# Arabidopsis thaliana MOS1 Protein MODIFIER OF SNC1 1

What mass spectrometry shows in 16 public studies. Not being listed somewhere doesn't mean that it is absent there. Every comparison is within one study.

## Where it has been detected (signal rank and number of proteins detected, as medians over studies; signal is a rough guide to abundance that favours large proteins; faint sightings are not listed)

  cell suspension culture — #1900 of 4800 (1 study)
  whole plant — #3300 of 10000 (1 study)
  seedling — #2400 of 5000 (8 studies, middle half 2100 to 2700)
  seed — #3200 of 7800 (1 study)

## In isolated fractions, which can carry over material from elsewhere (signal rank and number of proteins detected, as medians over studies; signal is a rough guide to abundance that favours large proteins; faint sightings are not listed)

  leaf, cell wall — #200 of 2300 (1 study)

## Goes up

  Arabidopsis thaliana suspension cell cultures | phosphate vs phosphate-starved | 1.6x (n=4)
  Arabidopsis thaliana suspension cell cultures | phosphate vs phosphite | 1.8x (n=4)

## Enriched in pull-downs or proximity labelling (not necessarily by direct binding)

  anti-GFP pull-downs from Arabidopsis thaliana seedlings | GFP-AGO1 pull-down vs Col-0 (no GFP) control pull-down, both after 1 h at 37°C | 9.5x (n=4)
  streptavidin pull-downs from 10-day-old Arabidopsis thaliana seedlings | ACINUS-TurboID vs TurboID-YFP control | 9.3x (n=3)
  streptavidin pull-downs from 10-day-old Arabidopsis thaliana seedlings | PININ-TurboID vs TurboID-YFP control | 6.9x (n=3)
  streptavidin pull-downs from 10-day-old Arabidopsis thaliana seedlings | SR45-TurboID vs TurboID-YFP control | 3.6x (n=3)
  streptavidin pull-downs from biotin-treated Arabidopsis thaliana seedlings expressing TurboID fusions | RSB-TurboID pull-down vs YFP-TurboID control | 2.9x (n=3)